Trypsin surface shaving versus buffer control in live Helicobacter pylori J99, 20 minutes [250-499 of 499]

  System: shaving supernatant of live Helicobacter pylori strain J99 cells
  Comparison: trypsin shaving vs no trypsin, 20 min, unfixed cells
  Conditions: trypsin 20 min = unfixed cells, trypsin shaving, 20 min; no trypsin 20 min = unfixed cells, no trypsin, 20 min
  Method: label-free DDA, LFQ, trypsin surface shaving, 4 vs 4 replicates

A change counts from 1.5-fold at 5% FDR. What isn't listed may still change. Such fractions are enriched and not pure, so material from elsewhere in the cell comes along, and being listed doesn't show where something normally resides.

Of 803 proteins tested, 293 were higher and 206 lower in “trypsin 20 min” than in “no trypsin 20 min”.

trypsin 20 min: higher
ftsY (Signal recognition particle receptor FtsY): 4.6-fold, 4/4 agree; rpoD (RNA polymerase sigma factor RpoD): 4.5-fold, 4/4 agree; jhp_0857 (Outer membrane protein): 4.5-fold, 4/4 agree; rplN (Large ribosomal subunit protein uL14): 4.4-fold, 4/4 agree; fliI (Flagellum-specific ATP synthase): 4.4-fold, 4/4 agree; flhF (Flagellar biosynthesis protein FlhF): 4.4-fold, 4/4 agree; jhp_0612 (Putative): 4.3-fold, 4/4 agree; jhp_0756 (Methyltransferase): 4.3-fold, 4/4 agree; rplT (Large ribosomal subunit protein bL20): 4.3-fold, 4/4 agree; rpsI (Small ribosomal subunit protein uS9): 4.2-fold, 4/4 agree; rplA (Large ribosomal subunit protein uL1): 4.2-fold, 4/4 agree.
mnmE (tRNA modification GTPase MnmE): 4.1-fold, 4/4 agree; jhp_0270 (Putative methylthiotransferase jhp_0270): 4-fold, 4/4 agree; jhp_0305 (Putative): 4-fold, 4/4 agree; hsdR_2 (Type I restriction enzyme endonuclease subunit): 3.9-fold, 4/4 agree; jhp_0821 (Probable iron chelatin transport ATP-binding protein jhp_0821): 3.9-fold, 4/4 agree; rpoBC (Bifunctional DNA-directed RNA polymerase subunit beta-beta'): 3.8-fold, 4/4 agree; ubiE (Demethylmenaquinone methyltransferase): 3.7-fold, 4/4 agree; rpsE (Small ribosomal subunit protein uS5): 3.7-fold, 4/4 agree; hsdM_2 (site-specific DNA-methyltransferase (adenine-specific)): 3.7-fold, 4/4 agree; rplE (Large ribosomal subunit protein uL5): 3.7-fold, 4/4 agree; pcm (Protein-L-isoaspartate O-methyltransferase): 3.6-fold, 4/4 agree.
clpX (ATP-dependent Clp protease ATP-binding subunit ClpX): 3.6-fold, 4/4 agree; nuoC (NADH-quinone oxidoreductase): 3.6-fold, 4/4 agree; jhp_1344 (Putative): 3.5-fold, 4/4 agree; rpsM (Small ribosomal subunit protein uS13): 3.4-fold, 4/4 agree; jhp_0394 (Flagellar motor switch protein FliN): 3.4-fold, 4/4 agree; jhp_0685 (Abc transporter, ATP-binding protein): 3.4-fold, 4/4 agree; hsdM_3 (site-specific DNA-methyltransferase (adenine-specific)): 3.4-fold, 4/4 agree; jhp_0089 (Putative): 3.3-fold, 4/4 agree; parB (Probable chromosome-partitioning protein ParB): 3.3-fold, 4/4 agree; hyaB (Hydrogenase, large subunit): 3.3-fold, 4/4 agree; jhp_0728 (Putative): 3.2-fold, 4/4 agree.
der (GTPase Der): 3.2-fold, 4/4 agree; nusG (Transcription termination/antitermination protein NusG): 3.2-fold, 4/4 agree; jhp_0649 (Outer membrane protein): 3.1-fold, 4/4 agree; jhp_0167 (Abc transporter, ATP-binding protein): 3.1-fold, 4/4 agree; nuoI (NADH-quinone oxidoreductase subunit I): 3.1-fold, 4/4 agree; carB (Carbamoyl phosphate synthase large chain): 3.1-fold, 4/4 agree; nuoD (NADH-quinone oxidoreductase subunit D): 3-fold, 4/4 agree; rplC (Large ribosomal subunit protein uL3): 3-fold, 4/4 agree; glcD (Glycolate oxidase): 3-fold, 4/4 agree; hyaA (Hydrogenase, small subunit): 2.9-fold, 4/4 agree; folD (Bifunctional protein FolD): 2.9-fold, 4/4 agree.
jhp_0812 (Putative): 2.9-fold, 4/4 agree; murC (UDP-N-acetylmuramate--L-alanine ligase): 2.8-fold, 4/4 agree; hslU (ATP-dependent protease ATPase subunit HslU): 2.8-fold, 4/4 agree; tyrS (Tyrosine--tRNA ligase): 2.8-fold, 4/4 agree; jhp_0572 (Putative): 2.8-fold, 4/4 agree; alaS (Alanine--tRNA ligase): 2.8-fold, 4/4 agree; pgk (Phosphoglycerate kinase): 2.8-fold, 4/4 agree; aspS (Aspartate--tRNA(Asp/Asn) ligase): 2.8-fold, 4/4 agree; orf12 (Cag island protein): 2.8-fold, 4/4 agree; infC (Translation initiation factor IF-3): 2.8-fold, 4/4 agree; cagM (Cag island protein): 2.8-fold, 4/4 agree.
ispG (4-hydroxy-3-methylbut-2-en-1-yl diphosphate synthase (flavodoxin)): 2.7-fold, 4/4 agree; rpsJ (Small ribosomal subunit protein uS10): 2.7-fold, 4/4 agree; gmk (Guanylate kinase): 2.7-fold, 4/4 agree; rppH (RNA pyrophosphohydrolase): 2.6-fold, 3/3 agree; topA (DNA topoisomerase 1): 2.6-fold, 4/4 agree; rpsG (Small ribosomal subunit protein uS7): 2.6-fold, 4/4 agree; hpaA (Neuraminyllactose-binding hemagglutinin): 2.6-fold, 4/4 agree; fliE (Flagellar hook-basal body complex protein FliE): 2.6-fold, 4/4 agree; dnaJ_1 (Co-chaperone with DnaK): 2.6-fold, 4/4 agree; clpA (Chaperone protein ClpB): 2.6-fold, 4/4 agree; mqnE (Aminodeoxyfutalosine synthase): 2.5-fold, 4/4 agree.
atpG (ATP synthase gamma chain): 2.5-fold, 4/4 agree; rplO (Large ribosomal subunit protein uL15): 2.5-fold, 4/4 agree; dnaB (Replicative DNA helicase DnaB): 2.5-fold, 4/4 agree; rho (Transcription termination factor Rho): 2.5-fold, 4/4 agree; uppS (Isoprenyl transferase): 2.5-fold, 3/3 agree; jhp_1108 (Putative): 2.5-fold, 4/4 agree; tolB (Tol-Pal system protein TolB): 2.5-fold, 4/4 agree; virB11_1 (Cag island protein, DNA transfer protein): 2.5-fold, 4/4 agree; jhp_0580 (Putative): 2.4-fold, 4/4 agree; jhp_0976 (AMINOTRANSFERASE): 2.4-fold, 4/4 agree; dld (D-lactate dehydrogenase (cytochrome)): 2.4-fold, 4/4 agree.
cagA (Cytotoxicity-associated immunodominant antigen): 2.4-fold, 4/4 agree; tuf (Elongation factor Tu): 2.4-fold, 4/4 agree; rpi (RIBOSE 5-PHOSPHATE ISOMERASE): 2.4-fold, 3/3 agree; jhp_1053 (Putative): 2.4-fold, 4/4 agree; rpsO (Small ribosomal subunit protein uS15): 2.3-fold, 4/4 agree; nuoG (NADH oxidoreductase I): 2.3-fold, 4/4 agree; iscS (Cysteine desulfurase IscS): 2.3-fold, 4/4 agree; valS (Valine--tRNA ligase): 2.3-fold, 4/4 agree; jhp_0045 (site-specific DNA-methyltransferase (adenine-specific)): 2.3-fold, 4/4 agree; rplB (Large ribosomal subunit protein uL2): 2.3-fold, 4/4 agree; mqnC (Cyclic dehypoxanthine futalosine synthase): 2.3-fold, 4/4 agree.
jhp_0153 (Putative): 2.2-fold, 4/4 agree; obg (GTPase Obg): 2.2-fold, 4/4 agree; ftsZ (Cell division protein FtsZ): 2.2-fold, 4/4 agree; jhp_1067 (Putative): 2.2-fold, 4/4 agree; rpoA (DNA-directed RNA polymerase subunit alpha): 2.2-fold, 4/4 agree; gyrA (DNA gyrase subunit A): 2.2-fold, 4/4 agree; fliF (Flagellar M-ring protein): 2.2-fold, 4/4 agree; pyrG (CTP synthase): 2.2-fold, 4/4 agree; bioB (Biotin synthase): 2.2-fold, 4/4 agree; jhp_0109 (UPF0026 protein jhp_0109): 2.2-fold, 4/4 agree; prc (CARBOXYL-TERMINAL PROTEASE): 2.1-fold, 4/4 agree.
mqnD (1,4-dihydroxy-6-naphtoate synthase): 2.1-fold, 4/4 agree; ureG (Urease accessory protein UreG): 2.1-fold, 4/4 agree; jhp_0208 (Putative): 2.1-fold, 3/3 agree; thrB (Homoserine kinase): 2.1-fold, 4/4 agree; cdh (CDP-diacylglycerol pyrophosphatase): 2.1-fold, 4/4 agree; prfA (Peptide chain release factor 1): 2.1-fold, 4/4 agree; cheA (histidine kinase): 2.1-fold, 4/4 agree; jhp_0172 (Putative): 2-fold, 4/4 agree; nadA (Quinolinate synthase): 2-fold, 4/4 agree; jhp_0238 (Outer membrane protein): 2-fold, 4/4 agree; ribD (RIBOFLAVIN-SPECIFIC DEAMINASE): 2-fold, 4/4 agree.
rplF (Large ribosomal subunit protein uL6): 2-fold, 4/4 agree; hisS (Histidine--tRNA ligase): 1.9-fold, 4/4 agree; recA (Protein RecA): 1.9-fold, 4/4 agree; frdB (Fumarate reductase iron-sulfur subunit): 1.9-fold, 4/4 agree; rnc (Ribonuclease 3): 1.9-fold, 4/4 agree; htpG (Chaperone protein HtpG): 1.9-fold, 4/4 agree; jhp_0104 (Putative): 1.9-fold, 4/4 agree; cysS (Cysteine--tRNA ligase): 1.9-fold, 4/4 agree; jhp_0152 (TRANSCRIPTIONAL REGULATOR): 1.9-fold, 4/4 agree; putA (L-glutamate gamma-semialdehyde dehydrogenase): 1.8-fold, 4/4 agree; fcl (GDP-L-fucose synthase): 1.8-fold, 4/4 agree.
queC (7-cyano-7-deazaguanine synthase): 1.8-fold, 4/4 agree; fur (Ferric uptake regulation protein): 1.8-fold, 4/4 agree; jhp_0870 (Outer membrane protein): 1.8-fold, 4/4 agree; hsdS_3a (TYPE I RESTRICTION ENZYME (SPECIFICITY SUBUNIT)): 1.8-fold, 4/4 agree; jhp_0297 (Putative): 1.8-fold, 4/4 agree; fliM (Flagellar motor switch protein FliM): 1.7-fold, 4/4 agree; jhp_0643 (TRANSCRIPTIONAL REGULATOR): 1.7-fold, 4/4 agree; rsmA (Ribosomal RNA small subunit methyltransferase A): 1.7-fold, 4/4 agree; rimO (Ribosomal protein uS12 methylthiotransferase RimO): 1.7-fold, 4/4 agree; jhp_1004 (Putative): 1.7-fold, 4/4 agree; ychF (Ribosome-binding ATPase YchF): 1.7-fold, 4/4 agree.
jhp_0668 (Putative): 1.7-fold, 4/4 agree; jhp_0985 (Uncharacterized protein jhp_0985): 1.7-fold, 4/4 agree; jhp_1257 (Putative nickel-responsive regulator): 1.6-fold, 4/4 agree; jhp_1364 (TYPE II RESTRICTION ENZYME): 1.6-fold, 4/4 agree; hldE (Bifunctional protein HldE): 1.6-fold, 4/4 agree; hemA (Glutamyl-tRNA reductase): 1.6-fold, 4/4 agree; jhp_0604 (Putative): 1.6-fold, 4/4 agree; jhp_0403 (TRANSCRIPTIONAL REGULATOR): 1.6-fold, 4/4 agree; virB11_2 (DNA transfer protein): 1.6-fold, 4/4 agree; cheW (Histidine kinase-MCP coupling protein): 1.6-fold, 4/4 agree; dxs (1-deoxy-D-xylulose-5-phosphate synthase): 1.6-fold, 4/4 agree.
atpA (ATP synthase subunit alpha): 1.5-fold, 4/4 agree; porB (Pyruvate ferrodoxin oxidoreductase): 1.5-fold, 4/4 agree.

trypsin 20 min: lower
pyrB (Aspartate carbamoyltransferase catalytic subunit): 1.9-fold, 4/4 agree; dapA (4-hydroxy-tetrahydrodipicolinate synthase): 1.9-fold, 4/4 agree; jhp_0336 (Putative): 1.9-fold, 4/4 agree; jhp_0396 (Putative): 1.9-fold, 3/3 agree; scoB (Succinyl-CoA:3-ketoacid coenzyme A transferase subunit B): 1.9-fold, 4/4 agree; ddl (D-alanine--D-alanine ligase): 1.9-fold, 4/4 agree; hypA (Hydrogenase maturation factor HypA): 1.9-fold, 4/4 agree; trmB (tRNA (guanine-N(7)-)-methyltransferase): 1.9-fold, 4/4 agree; katA (Catalase): 1.9-fold, 4/4 agree; jhp_0977 (Uncharacterized HIT-like protein jhp_0977): 1.9-fold, 4/4 agree; jhp_0673 (Uncharacterized aminotransferase jhp_0673): 1.9-fold, 4/4 agree; rsfS (Ribosomal silencing factor RsfS): 1.9-fold, 4/4 agree; panB (3-methyl-2-oxobutanoate hydroxymethyltransferase): 1.9-fold, 4/4 agree; nspC (Carboxynorspermidine/carboxyspermidine decarboxylase): 1.9-fold, 4/4 agree; jhp_1130 (phosphoglycolate phosphatase): 1.9-fold, 4/4 agree; queF (NADPH-dependent 7-cyano-7-deazaguanine reductase): 1.9-fold, 4/4 agree.
leuS (Leucine--tRNA ligase): 1.9-fold, 4/4 agree; jhp_1205 (Putative): 1.9-fold, 4/4 agree; ubiX (Flavin prenyltransferase UbiX): 1.9-fold, 4/4 agree; aroC (Chorismate synthase): 1.8-fold, 4/4 agree; jhp_0437 (Catalase-related peroxidase): 1.8-fold, 4/4 agree; ureA (Urease subunit alpha): 1.8-fold, 4/4 agree; rimM (Ribosome maturation factor RimM): 1.8-fold, 4/4 agree; jhp_0973 (Putative): 1.8-fold, 4/4 agree; fldA (Flavodoxin): 1.8-fold, 4/4 agree; trpD (Anthranilate phosphoribosyltransferase): 1.8-fold, 4/4 agree; jhp_1030 (ZINC-DEPENDENT ALCOHOL DEHYDROGENASE): 1.8-fold, 4/4 agree; tpx (Thiol peroxidase): 1.8-fold, 4/4 agree; pheS (Phenylalanine--tRNA ligase alpha subunit): 1.8-fold, 4/4 agree; jhp_0041 (Carbamoyltransferase): 1.8-fold, 4/4 agree; rpmE (Large ribosomal subunit protein bL31): 1.8-fold, 4/4 agree; ppa (Inorganic pyrophosphatase): 1.8-fold, 4/4 agree.
guaA (GMP synthase [glutamine-hydrolyzing]): 1.8-fold, 4/4 agree; jhp_0316 (Putative): 1.8-fold, 4/4 agree; ureB (Urease subunit beta): 1.8-fold, 4/4 agree; rpe (Ribulose-phosphate 3-epimerase): 1.8-fold, 4/4 agree; fumC (Fumarate hydratase class II): 1.8-fold, 4/4 agree; gltA (Citrate synthase): 1.8-fold, 4/4 agree; rplI (Large ribosomal subunit protein bL9): 1.8-fold, 4/4 agree; gatA (Glutamyl-tRNA(Gln) amidotransferase subunit A): 1.8-fold, 4/4 agree; jhp_0253 (Putative): 1.8-fold, 4/4 agree; jhp_0395 (Putative): 1.8-fold, 4/4 agree; msrAB (Peptide methionine sulfoxide reductase MsrA/MsrB): 1.8-fold, 4/4 agree; guaB (Inosine-5'-monophosphate dehydrogenase): 1.8-fold, 4/4 agree; dapD (2,3,4,5-TETRAHYDROPYRIDINE-2-CARBOXYLATE N-SUCCINYLTRANSFERASE): 1.8-fold, 4/4 agree; copP (COP-associated protein): 1.7-fold, 4/4 agree; rpsS (Small ribosomal subunit protein uS19): 1.7-fold, 4/4 agree; jhp_1206 (Putative): 1.7-fold, 4/4 agree.
cheY1 (Chemotaxis protein CheY1): 1.7-fold, 4/4 agree; ileS (Isoleucine--tRNA ligase): 1.7-fold, 4/4 agree; jhp_0887 (Putative): 1.7-fold, 4/4 agree; efp (Elongation factor P): 1.7-fold, 4/4 agree; acpP (Acyl carrier protein): 1.7-fold, 4/4 agree; jhp_0844 (FLAGELLAR BASAL-BODY/ROD/HOOKPROTEIN): 1.7-fold, 4/4 agree; jhp_0620 (LIPOPOLYSACCHARIDE BIOSYNTHESIS PROTEIN): 1.7-fold, 4/4 agree; jhp_0961 (Putative): 1.7-fold, 4/4 agree; pyrC' (Probable dihydroorotase-like protein): 1.7-fold, 4/4 agree; jhp_0216 (Putative): 1.7-fold, 4/4 agree; folC (FOLYLPOLYGLUTAMATE SYNTHASE): 1.7-fold, 4/4 agree; jhp_0294 (Putative): 1.7-fold, 4/4 agree; rplL (Large ribosomal subunit protein bL12): 1.7-fold, 4/4 agree; pcrA (DNA 3'-5' helicase): 1.7-fold, 4/4 agree; pheT (Phenylalanine--tRNA ligase beta subunit): 1.7-fold, 4/4 agree; gatC (Glutamyl-tRNA(Gln) amidotransferase subunit C): 1.6-fold, 4/4 agree.
jhp_0631 (Putative): 1.6-fold, 4/4 agree; fliW2 (Flagellar assembly factor FliW 2): 1.6-fold, 4/4 agree; jhp_0960 (UPF0150 protein jhp_0960): 1.6-fold, 4/4 agree; gatB (Aspartyl/glutamyl-tRNA(Asn/Gln) amidotransferase subunit B): 1.6-fold, 4/4 agree; jhp_1409 (site-specific DNA-methyltransferase (adenine-specific)): 1.6-fold, 4/4 agree; hemC (Porphobilinogen deaminase): 1.6-fold, 4/4 agree; cysM (Cysteine synthase): 1.6-fold, 4/4 agree; purD (Phosphoribosylamine--glycine ligase): 1.6-fold, 4/4 agree; cheV_2 (Chemotaxis protein): 1.6-fold, 4/4 agree; jhp_0411 (ZINC PROTEASE): 1.6-fold, 4/4 agree; jhp_1050 (Cytosine-specific methyltransferase): 1.6-fold, 4/4 agree; jhp_0290 (Putative): 1.6-fold, 4/4 agree; jhp_0658 (Putative): 1.6-fold, 4/4 agree; aspA (Aspartate ammonia-lyase): 1.6-fold, 4/4 agree; jhp_1077 (Putative): 1.6-fold, 4/4 agree; hcpC (Putative beta-lactamase HcpC): 1.6-fold, 4/4 agree.
jhp_0467 (Putative): 1.6-fold, 4/4 agree; ribA (GTP cyclohydrolase-2): 1.6-fold, 4/4 agree; speA (Arginine decarboxylase): 1.6-fold, 4/4 agree; oorD (SUBUNIT OF 2-OXOGLUTARATE OXIDOREDUCTASE): 1.6-fold, 4/4 agree; cmoA (Carboxy-S-adenosyl-L-methionine synthase): 1.6-fold, 4/4 agree; hemG (peptide chain release factor N(5)-glutamine methyltransferase): 1.6-fold, 3/3 agree; jhp_0161 (Putative peptidyl-prolyl cis-trans isomerase jhp_0161): 1.6-fold, 4/4 agree; fliD (Flagellar hook-associated protein 2): 1.6-fold, 4/4 agree; jhp_0907 (Putative): 1.5-fold, 4/4 agree; ahpC (Alkyl hydroperoxide reductase C): 1.5-fold, 4/4 agree; asd (Aspartate-semialdehyde dehydrogenase): 1.5-fold, 4/4 agree; clpP (ATP-dependent Clp protease proteolytic subunit): 1.5-fold, 4/4 agree; fabI (Enoyl-[acyl-carrier-protein] reductase [NADH] FabI): 1.5-fold, 4/4 agree; scoA (Succinyl-CoA:3-ketoacid coenzyme A transferase subunit A): 1.5-fold, 4/4 agree; lysA (Diaminopimelate decarboxylase): 1.5-fold, 4/4 agree; jhp_0227 (Putative): 1.5-fold, 4/4 agree.
hemB (Delta-aminolevulinic acid dehydratase): 1.5-fold, 4/4 agree; trxA (Thioredoxin): 1.5-fold, 4/4 agree; edd (Phosphogluconate dehydratase): 1.5-fold, 4/4 agree; jhp_1324 (Uncharacterized protein jhp_1324): 1.5-fold, 4/4 agree; rpmC (Large ribosomal subunit protein uL29): 1.5-fold, 4/4 agree; ald (Alanine dehydrogenase 1): 1.5-fold, 4/4 agree; hemE (Uroporphyrinogen decarboxylase): 1.5-fold, 4/4 agree; jhp_1418 (Putative): 1.5-fold, 4/4 agree; rocF (Arginase): 1.5-fold, 4/4 agree.